# Sus scrofa Cytoplasmic aconitate hydratase (ACO1)

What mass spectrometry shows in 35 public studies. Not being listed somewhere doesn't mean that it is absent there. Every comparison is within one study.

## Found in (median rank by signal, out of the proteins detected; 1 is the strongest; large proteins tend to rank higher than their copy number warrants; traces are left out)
- kidney  rank 84 of 3300 (1 study)
- endometrium  rank 150 of 5100 (1 study)
- left ventricle  rank 200 of 5000 (1 study)
- liver  rank 200 of 3700 (2 studies, 110 to 280)
- right ventricle  rank 230 of 5000 (1 study)
- pituitary gland  rank 300 of 6400 (1 study)
- stomach pylorus  rank 230 of 3000 (1 study)
- pancreatic ductal organoids  rank 400 of 8300 (1 study)
- anterior pituitary cells  rank 420 of 6400 (1 study)
- small intestine submucosa  rank 200 of 1300 (1 study)
- heart  rank 210 of 1400 (1 study)
- distal colon  rank 340 of 3200 (1 study)
- breast  rank 290 of 2200 (1 study)
- jejunum  rank 410 of 3500 (1 study)
- right atrium  rank 520 of 5200 (1 study)
- jejunum  rank 280 of 1300 (1 study)
- heart  rank 370 of 2400 (1 study)
- duodenum  rank 460 of 3500 (1 study)
- lung  rank 520 of 4200 (2 studies, 300 to 730)
- left atrium  rank 580 of 5200 (1 study)
- proximal colon  rank 480 of 3500 (1 study)
- lung lower lobe  rank 490 of 3200 (1 study)
- ileum  rank 510 of 3300 (1 study)
- cecum  rank 540 of 3500 (1 study)
- cerebral cortex  rank 620 of 4600 (1 study)
- lung upper lobe  rank 510 of 2900 (1 study)
- jejunum (Sus scrofa domesticus with Porcine epidemic diarrhea virus)  rank 340 of 1300 (1 study)
- heart left ventricle  rank 490 of 2400 (2 studies, 370 to 610)
- stomach fundus  rank 500 of 2400 (1 study)
- peripheral blood mononuclear cells  rank 550 of 2800 (1 study)
- caudate nucleus  rank 750 of 5100 (1 study)
- pancreas  rank 890 of 6500 (2 studies, 700 to 1100)
- artery  rank 520 of 2100 (1 study)
- fermented sausage (Sus scrofa with Lactococcus lactis)  rank 530 of 1900 (1 study)
- longissimus dorsi muscle  rank 900 of 5100 (1 study)
- skeletal muscle  rank 770 of 3000 (1 study)
- airway leukocytes  rank 710 of 2400 (1 study)
- granulosa cells  rank 910 of 3700 (2 studies, 510 to 1300)
- lung  rank 1100 of 4600 (1 study)
- vocal fold  rank 760 of 1600 (1 study)

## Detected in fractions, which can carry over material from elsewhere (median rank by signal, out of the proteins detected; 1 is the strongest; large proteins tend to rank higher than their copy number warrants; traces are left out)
- liver, cytosol  rank 130 of 1300 (1 study)
- kidney, cytosol  rank 190 of 1600 (1 study)
- seminal plasma, extracellular vesicles  rank 210 of 1700 (3 studies, 190 to 280)
- liver, microsomes  rank 270 of 1600 (1 study)
- liver, microsomes  rank 510 of 1800 (1 study)
- artery, decellularized extracellular matrix  rank 650 of 2400 (1 study)

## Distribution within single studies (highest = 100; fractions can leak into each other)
- left ventricle 100, right ventricle 89, right atrium 30, left atrium 30

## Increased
- blood plasma of female Yorkshire pigs depleted of abundant proteins, 36 h into the experiment | abdominal sepsis with early APRV vs sham laparotomy | 7× (n=4)

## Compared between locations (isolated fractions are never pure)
- heart tissue biopsies of pigs | left atrium vs left ventricle | 3.4× lower (n=3)
- heart tissue biopsies of pigs | right atrium vs right ventricle | 2.6× lower (n=3)